# OGFOD2 2-oxoglutarate and iron-dependent oxygenase domain-containing protein 2 in Homo sapiens [Q6N063]

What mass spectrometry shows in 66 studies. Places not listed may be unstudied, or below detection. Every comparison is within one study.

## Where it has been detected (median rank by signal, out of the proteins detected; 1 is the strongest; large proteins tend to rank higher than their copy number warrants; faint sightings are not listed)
* ML-2 cells  rank 830 of 5800 (1 study)
* SIG-M5 cells  rank 1100 of 5800 (1 study)
* bronchoalveolar lavage fluid  rank 1600 of 4600 (1 study)
* NB4 cells  rank 2200 of 6000 (1 study)
* PL-21 cells  rank 2100 of 5700 (1 study)
* RS4;11 cells  rank 2100 of 5800 (1 study)
* HEL92.1.7 cells  rank 2200 of 5800 (1 study)
* IMR-90 cells  rank 2500 of 7500 (1 study)
* SET-2 cells  rank 2300 of 5900 (1 study)
* SCaBER cells  rank 2500 of 5400 (1 study)
* sperm  rank 2900 of 6800 (2 studies, 2400 to 3400)
* SK-MEL-2 cells  rank 3300 of 8000 (1 study)
* hepatocytes  rank 2400 of 4100 (1 study)
* A431 cells  rank 3400 of 7900 (1 study)
* BLM cells  rank 3500 of 7700 (1 study)
* Kasumi-1 cells  rank 2800 of 5000 (2 studies, 2800 to 2900)
* K562 cells  rank 3500 of 7200 (4 studies, 1500 to 4700)
* T47D cells  rank 3500 of 6900 (1 study)
* mammary epithelial and breast cancer cell lines  rank 2800 of 4300 (1 study)
* MIA PaCa-2 cells  rank 3400 of 6100 (1 study)
* KMS-34 cells  rank 3100 of 4700 (1 study)
* VCaP cells  rank 3900 of 7100 (1 study)
* PC-3 cells  rank 4200 of 7700 (2 studies, 3400 to 4900)
* iPSC-derived microglia  rank 3900 of 6500 (1 study)
* liver  rank 3700 of 5600 (2 studies, 3500 to 3900)
* neutrophils  rank 3500 of 5000 (1 study)
* MCF7 cells  rank 4500 of 7900 (4 studies, 2600 to 5200)
* adrenal gland  rank 4100 of 6300 (1 study)
* breast tumor  rank 4400 of 6700 (1 study)
* organotypic epidermis  rank 4400 of 6700 (1 study)
* A549 cells  rank 4200 of 6200 (3 studies, 3300 to 4300)
* kidney tubulointerstitium  rank 4500 of 6800 (1 study)
* TEX cells  rank 4500 of 6800 (1 study)
* HEK293T cells  rank 4600 of 7000 (1 study)
* OPM-2 cells  rank 5000 of 8100 (1 study)
* SW620 cells  rank 4700 of 7200 (1 study)
* HMC3 cells  rank 5000 of 8200 (1 study)
* THP-1 cells  rank 4800 of 7100 (1 study)
* NCI-H660 cells  rank 5600 of 9500 (1 study)
* LNCaP cells  rank 5500 of 8800 (1 study)
* leukemic stem/progenitor cells  rank 5200 of 7800 (1 study)
* T-ALL cells  rank 5100 of 7500 (1 study)
* PANC-1 cells  rank 5400 of 8200 (2 studies, 4900 to 5900)
* melanoma cells  rank 5100 of 7400 (1 study)
* MCF7 and T47D cells  rank 5200 of 7400 (1 study)
* MV4-11 cells  rank 5600 of 8400 (2 studies, 4700 to 6500)
* lymphoma cell lines  rank 5900 of 9100 (1 study)
* SW1463 cells  rank 5800 of 8600 (1 study)
* mobilized peripheral blood CD34+ cells  rank 5800 of 8300 (1 study)
* trophectoderm-like cells  rank 6000 of 8600 (1 study)
* embryoid bodies  rank 6300 of 9500 (1 study)
* induced pluripotent stem cells  rank 6300 of 9600 (1 study)
* prostate cancer cells  rank 6400 of 9600 (1 study)

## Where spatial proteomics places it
* cytosol  SGBS preadipocytes

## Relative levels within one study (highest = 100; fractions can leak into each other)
* thyroid cancer cells 100, haematopoietic and lymphoid cancer cell lines 97, biliary tract cancer cell lines 84, pleura cancer cell lines 67, down to ovary cancer cell lines 36
* HCC1143 cells 100, HCC38 cells 90, T47D cells 82, HCC1419 cells 79, down to SUM149PT cells 45
* KARPAS-45 cells 100, A3 cells 89, Kasumi-10 cells 85, DND-41 cells 81, down to REH cells 39

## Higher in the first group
* Torin plus ATR inhibitor vs Torin alone [cultured human cells (FamC set)]: 1.7× (n=4)
* FBL knockdown vs scrambled control, 96 h [cultured human cells]: 1.4× (n=3)
* NUP58 hypomorphic mutant clones vs empty vector control, both early passage [human HAP1 cells]: 1.4× (n=3)
* Inflachromene (5 days) vs untreated [proliferative early-passage human IMR90 lung fibroblasts]: 1.6× (n=3)
* serum starvation (0.01% FBS, 1 day) vs complete medium [proliferative early-passage human IMR90 lung fibroblasts]: 1.8× (n=3)
* day 60 vs day 5 of maturation, cTnC D65A mutant [human iPSC-derived cardiomyocytes]: 4.3× (n=3)
* JWJ-01-306 (5 days) vs DMSO [human pancreatic ductal adenocarcinoma cells]: 2.7× (n=3)

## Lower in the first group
* chronic heat stress 39 °C for 1 day vs 37 °C, wild type [human HEK293T cells]: 2.1× (n=3)
* chronic heat stress 39 °C for 4 days vs 37 °C, wild type [human HEK293T cells]: 1.6× (n=3)
* day 1 vs day 0 of neuronal differentiation [H9 human embryonic stem cells differentiating into induced neurons by NGN2 induction]: 1.3× (n=2)
* day 2 vs day 0 of neuronal differentiation [H9 human embryonic stem cells differentiating into induced neurons by NGN2 induction]: 1.4× (n=2)
* day 4 vs day 0 of neuronal differentiation [H9 human embryonic stem cells differentiating into induced neurons by NGN2 induction]: 1.6× (n=2)
* day 6 vs day 0 of neuronal differentiation [H9 human embryonic stem cells differentiating into induced neurons by NGN2 induction]: 1.9× (n=2); this study has 3 more such comparisons
* day 7 of neuronal induction vs undifferentiated iPSCs [human iPSC-derived cells carrying doxycycline-inducible NGN2, cultured feeder-free]: 2× (n=3)
* CTL019 CAR-T cells (3 days) vs no CAR-T cells, non-targeting control [human JeKo-1 mantle cell lymphoma cells with CRISPR activation]: 1.8× (n=3)
* TGFb vs serum-free medium alone [human LX2 hepatic stellate cells]: 1.6× (n=3)
* E14 (1 µM, 18 h) vs DMSO [human MM.1S multiple myeloma cells]: 2.1× (n=4)

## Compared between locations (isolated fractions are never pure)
* nucleus vs cytosol, resting cells [Homo sapiens CD4+ T cells]: 2.9× lower (n=3)
* membrane/organelle fraction vs cytosol, resting cells [Homo sapiens CD4+ T cells]: 2.1× lower (n=3)